**PF3D7_0717600 (Uncharacterized protein) in Plasmodium falciparum**

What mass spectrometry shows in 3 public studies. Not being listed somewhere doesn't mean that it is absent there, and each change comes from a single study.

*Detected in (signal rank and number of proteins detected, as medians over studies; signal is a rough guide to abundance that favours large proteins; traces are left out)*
- gametocytes [rank 1600 of 4300 (1 study)]
- cultured cells [rank 2600 of 3900 (2 studies, 2500 to 2600)]

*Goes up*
- Plasmodium falciparum parasites in cultured human red blood cells, whole cell lysate; GID2 knockout vs wild type: 1.8× (n=5)

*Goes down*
- Plasmodium falciparum IGP2 gametocytes in cultured human red blood cells; DPL deletion vs wild type, day 6: 1.6× (n=4)

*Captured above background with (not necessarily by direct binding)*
- streptavidin pull-downs from Plasmodium falciparum PfPhIL1-BirA-GFP blood-stage parasites vs streptavidin pull-downs from Plasmodium falciparum 3D7 blood-stage parasites; PhIL1-BirA-GFP with biotin vs wild-type 3D7 with biotin: 4.4× (n=2)